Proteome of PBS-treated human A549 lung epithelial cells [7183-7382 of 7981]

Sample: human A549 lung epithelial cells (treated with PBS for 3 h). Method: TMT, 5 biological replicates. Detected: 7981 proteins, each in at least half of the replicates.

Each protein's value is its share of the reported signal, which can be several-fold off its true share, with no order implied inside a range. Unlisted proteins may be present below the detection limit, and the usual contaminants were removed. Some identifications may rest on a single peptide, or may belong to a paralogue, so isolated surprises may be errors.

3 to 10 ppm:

| gene | protein name |
| --- | --- |
| A0A1W2PQ72 |  |
| A6NKF1 |  |
| A8K234 |  |
| A8MX09 |  |
| ABHD17B | Alpha/beta hydrolase domain-containing protein 17B |
| ACOT1 | Acyl-coenzyme A thioesterase 1 |
| ADCK1 | AarF domain-containing protein kinase 1 |
| ADCK5 | Uncharacterized aarF domain-containing protein kinase 5 |
| ADIPOR1 | Adiponectin receptor protein 1 |
| ANKRD16 | Ankyrin repeat domain-containing protein 16 |
| AP1AR | AP-1 complex-associated regulatory protein |
| APC2 | Adenomatous polyposis coli protein 2 |
| AQP3 | Aquaporin-3 |
| ARHGEF28 | Rho guanine nucleotide exchange factor 28 |
| ARL4C | ADP-ribosylation factor-like protein 4C |
| ATG10 | Ubiquitin-like-conjugating enzyme ATG10 |
| ATP9A | Probable phospholipid-transporting ATPase IIA |
| ATXN7L2 | Ataxin-7-like protein 2 |
| B2R4N2 |  |
| B2R690 |  |
| B3GALT6 | Beta-1,3-galactosyltransferase 6 |
| B4DLE5 |  |
| B9D2 | B9 domain-containing protein 2 |
| BNIP3 | BCL2/adenovirus E1B 19 kDa protein-interacting protein 3 |
| BRD10 | Uncharacterized bromodomain-containing protein 10 |
| BTD | Biotinidase |
| C2CD4B | C2 calcium-dependent domain-containing protein 4B |
| C9orf85 | Uncharacterized protein C9orf85 |
| CAPN5 | Calpain-5 |
| CARD19 | Caspase recruitment domain-containing protein 19 |
| CCDC71L | Coiled-coil domain-containing protein 71L |
| CCDC88C | Protein Daple |
| CHFR | E3 ubiquitin-protein ligase CHFR |
| CHPT1 | Cholinephosphotransferase 1 |
| CKLF | Chemokine-like factor |
| CLDN1 | Claudin-1 |
| CLDN2 | Claudin-2 |
| CLEC4A | C-type lectin domain family 4 member A |
| CLUAP1 | Clusterin-associated protein 1 |
| CPNE7 | Copine-7 |
| CRY1 | Cryptochrome-1 |
| CYLD | Ubiquitin carboxyl-terminal hydrolase CYLD |
| CYREN | Cell cycle regulator of non-homologous end joining |
| DAB2IP | Disabled homolog 2-interacting protein |
| DCAF6 | DDB1- and CUL4-associated factor 6 |
| DENND11 | DENN domain-containing protein 11 |
| DEPDC7 | DEP domain-containing protein 7 |
| DGAT1 | Diacylglycerol O-acyltransferase 1 |
| DHRSX | Polyprenol dehydrogenase |
| DONSON | Protein downstream neighbor of Son |
| DPYD | Dihydropyrimidine dehydrogenase [NADP(+)] |
| ELL2 | RNA polymerase II elongation factor ELL2 |
| EPS8L3 | Epidermal growth factor receptor kinase substrate 8-like protein 3 |
| ERO1B | ERO1-like protein beta |
| EYA4 | Protein phosphatase EYA4 |
| FAHD2B | Oxaloacetate tautomerase FAHD2B, mitochondrial |
| FAM200C | Protein FAM200C |
| FAM219A | Protein FAM219A |
| FAM3A | Protein FAM3A |
| FAM72D | Protein FAM72D |
| FAM76A | Protein FAM76A |
| FBXL19 | F-box/LRR-repeat protein 19 |
| FBXL20 | F-box/LRR-repeat protein 20 |
| GATA5 | Transcription factor GATA-5 |
| GPBP1L1 | Vasculin-like protein 1 |
| GTPBP8 | GTP-binding protein 8 |
| HIPK1 | Homeodomain-interacting protein kinase 1 |
| HPS4 | BLOC-3 complex member HPS4 |
| hsa:10116 |  |
| hsa:22897 |  |
| hsa:246175 |  |
| hsa:441024 |  |
| hsa:58508 |  |
| hsa:83667 |  |
| ID3 | DNA-binding protein inhibitor ID-3 |
| IDI2 | Isopentenyl-diphosphate delta-isomerase 2 |
| IER3IP1 | Immediate early response 3-interacting protein 1 |
| IFNGR1 | Interferon gamma receptor 1 |
| INPP5D | Phosphatidylinositol 3,4,5-trisphosphate 5-phosphatase 1 |
| IQCJ-SCHIP1 | IQCJ-SCHIP1 readthrough transcript protein |
| IRGC | Interferon-inducible GTPase 5 |
| ITFG2 | KICSTOR complex protein ITFG2 |
| ITGB1BP1 | Integrin beta-1-binding protein 1 |
| KCTD6 | BTB/POZ domain-containing protein KCTD6 |
| KIAA0753 | Protein moonraker |
| KLHL21 | Kelch-like protein 21 |
| LAT2 | Linker for activation of T-cells family member 2 |
| LETMD1 | LETM1 domain-containing protein 1 |
| LOXHD1 | Lipoxygenase homology domain-containing protein 1 |
| LRCH4 | Leucine-rich repeat and calponin homology domain-containing protein 4 |
| LRRC8B | Volume-regulated anion channel subunit LRRC8B |
| LRRC8C | Volume-regulated anion channel subunit LRRC8C |
| MAFK | Transcription factor MafK |
| MAP3K11 | Mitogen-activated protein kinase kinase kinase 11 |
| MDH1B | Putative malate dehydrogenase 1B |
| MIPOL1 | Mirror-image polydactyly gene 1 protein |
| MT-CO1 | Cytochrome c oxidase subunit 1 |
| MT-ND5 | NADH-ubiquinone oxidoreductase chain 5 |
| MYH6 | Myosin-6 |
| NAA80 | N-alpha-acetyltransferase 80 |
| NDUFA1 | NADH dehydrogenase [ubiquinone] 1 alpha subcomplex subunit 1 |
| NIBAN3 | Protein Niban 3 |
| NT5DC4 | 5'-nucleotidase domain-containing protein 4 |
| NUAK2 | NUAK family SNF1-like kinase 2 |
| NUS1 | Dehydrodolichyl diphosphate synthase complex subunit NUS1 |
| O75059 |  |
| OPHN1 | Oligophrenin-1 |
| OSBPL1A | Oxysterol-binding protein-related protein 1 |
| PAN2 | PAN2-PAN3 deadenylation complex catalytic subunit PAN2 |
| PAN3 | PAN2-PAN3 deadenylation complex subunit PAN3 |
| PBLD | Phenazine biosynthesis-like domain-containing protein |
| PCNX4 | Pecanex-like protein 4 |
| PEAK1 | Inactive tyrosine-protein kinase PEAK1 |
| PEX6 | Peroxisomal ATPase PEX6 |
| PHAF1 | Phagosome assembly factor 1 |
| PHF11 | PHD finger protein 11 |
| PHF12 | PHD finger protein 12 |
| PIAS4 | E3 SUMO-protein ligase PIAS4 |
| PIGQ | Phosphatidylinositol N-acetylglucosaminyltransferase subunit Q |
| PIP4P1 | Type 1 phosphatidylinositol 4,5-bisphosphate 4-phosphatase |
| PISD | Phosphatidylserine decarboxylase proenzyme, mitochondrial |
| PKIG | cAMP-dependent protein kinase inhibitor gamma |
| PLEKHA3 | Pleckstrin homology domain-containing family A member 3 |
| PLPP3 | Phospholipid phosphatase 3 |
| PLPP6 | Polyisoprenoid diphosphate/phosphate phosphohydrolase PLPP6 |
| PLSCR1 | Phospholipid scramblase 1 |
| PLXND1 | Plexin-D1 |
| PPP1R15A | Protein phosphatase 1 regulatory subunit 15A |
| PTTG1IP | Pituitary tumor-transforming gene 1 protein-interacting protein |
| PWP2 | Periodic tryptophan protein 2 homolog |
| Q13670 |  |
| RAD9A | Cell cycle checkpoint control protein RAD9A |
| RBMS3 | RNA-binding motif, single-stranded-interacting protein 3 |
| RCE1 | CAAX prenyl protease 2 |
| REEP6 | Receptor expression-enhancing protein 6 |
| RFT1 | Man(5)GlcNAc(2)-PP-dolichol translocation protein RFT1 |
| RFX3 | Transcription factor RFX3 |
| RFXAP | Regulatory factor X-associated protein |
| RILP | Rab-interacting lysosomal protein |
| RIPOR2 | Rho family-interacting cell polarization regulator 2 |
| RNF168 | E3 ubiquitin-protein ligase RNF168 |
| ROMO1 | Reactive oxygen species modulator 1 |
| RUNX2 | Runt-related transcription factor 2 |
| RUSC2 | AP-4 complex accessory subunit RUSC2 |
| RXYLT1 | Ribitol-5-phosphate xylosyltransferase 1 |
| SALL1 | Sal-like protein 1 |
| SAPCD2 | Suppressor APC domain-containing protein 2 |
| SCAPER | S phase cyclin A-associated protein in the endoplasmic reticulum |
| SDC4 | Syndecan-4 |
| SDHD | Succinate dehydrogenase [ubiquinone] cytochrome b small subunit, mitochondrial |
| SEC14L1 | SEC14-like protein 1 |
| SEMA4C | Semaphorin-4C |
| SFR1 | Swi5-dependent recombination DNA repair protein 1 homolog |
| SHPRH | E3 ubiquitin-protein ligase SHPRH |
| SLC25A32 | Solute carrier family 25 member 32 |
| SLC26A6 | Solute carrier family 26 member 6 |
| SMIM19 | Small integral membrane protein 19 |
| SMPD1 | Sphingomyelin phosphodiesterase |
| SMPD2 | Sphingomyelin phosphodiesterase 2 |
| SPTB | Spectrin beta chain, erythrocytic |
| STARD10 | START domain-containing protein 10 |
| STAT5B | Signal transducer and activator of transcription 5B |
| SUCO | SUN domain-containing ossification factor |
| SWI5 | DNA repair protein SWI5 homolog |
| SYNPO2 | Synaptopodin-2 |
| TBRG1 | Transforming growth factor beta regulator 1 |
| TEP1 | Telomerase protein component 1 |
| TGFBRAP1 | Transforming growth factor-beta receptor-associated protein 1 |
| TICAM1 | TIR domain-containing adapter molecule 1 |
| TM7SF2 | Delta(14)-sterol reductase TM7SF2 |
| TMEM120B | Transmembrane protein 120B |
| TMEM17 | Transmembrane protein 17 |
| TMEM41B | Transmembrane protein 41B |
| TNFRSF12A | Tumor necrosis factor receptor superfamily member 12A |
| TRAM2 | Translocating chain-associated membrane protein 2 |
| TRAPPC2B | Trafficking protein particle complex subunit 2B |
| TRDMT1 | tRNA (cytosine(38)-C(5))-methyltransferase |
| TTC12 | Tetratricopeptide repeat protein 12 |
| TUT4 | Terminal uridylyltransferase 4 |
| UBE2Q2 | Ubiquitin-conjugating enzyme E2 Q2 |
| UCK1 | Uridine-cytidine kinase 1 |
| ULBP3 | UL16-binding protein 3 |
| UPB1 | Beta-ureidopropionase |
| USP38 | Ubiquitin carboxyl-terminal hydrolase 38 |
| USP42 | Ubiquitin carboxyl-terminal hydrolase 42 |
| USP46 | Ubiquitin carboxyl-terminal hydrolase 46 |
| VGF | Neurosecretory protein VGF |
| VKORC1 | Vitamin K epoxide reductase complex subunit 1 |
| VRK3 | Serine/threonine-protein kinase VRK3 |
| XXYLT1 | Xyloside xylosyltransferase 1 |
| YIPF6 | Protein YIPF6 |
| ZBTB43 | Zinc finger and BTB domain-containing protein 43 |
| ZCCHC10 | Zinc finger CCHC domain-containing protein 10 |
| ZDHHC17 | Palmitoyltransferase ZDHHC17 |
| ZFP90 | Zinc finger protein 90 homolog |
| ZNF276 | Zinc finger protein 276 |
| ZNF480 | Zinc finger protein 480 |
| ZNF639 | Zinc finger protein 639 |
| ZNF70 | Zinc finger protein 70 |
| ZRANB3 | DNA annealing helicase and endonuclease ZRANB3 |